## BCAR1 BCAR1 scaffold protein, Cas family member in Chlorocebus sabaeus

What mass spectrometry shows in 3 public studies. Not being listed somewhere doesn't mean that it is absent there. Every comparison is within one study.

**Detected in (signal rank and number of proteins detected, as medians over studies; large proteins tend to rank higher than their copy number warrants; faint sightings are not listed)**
- Vero E6 cells | no. 2000 of 5100 (2 studies, 550 to 3500)
- Vero E6 cells (Chlorocebus sabaeus with Severe acute respiratory syndrome coronavirus 2) | no. 2100 of 5200 (2 studies, 620 to 3600)
- COS-7 cells | no. 3700 of 7900 (1 study)